**Zfp446 Zinc finger protein 446, Mus musculus**

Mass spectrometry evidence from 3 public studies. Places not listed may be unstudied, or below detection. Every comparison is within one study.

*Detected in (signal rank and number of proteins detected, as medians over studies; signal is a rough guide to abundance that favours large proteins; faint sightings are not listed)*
- MIN6 cells | #5600 of 8300 (1 study)

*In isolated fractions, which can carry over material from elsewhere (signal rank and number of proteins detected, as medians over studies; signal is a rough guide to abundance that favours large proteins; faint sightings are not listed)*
- embryonic stem cells, chromatin | #1100 of 7900 (1 study)

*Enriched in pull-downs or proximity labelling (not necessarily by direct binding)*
- pull-downs with avidin beads from mouse liver lysate; RACK2 pull-down vs beads without RACK2, both with 10 uM KIKIC peptide: 2.5x (n=2)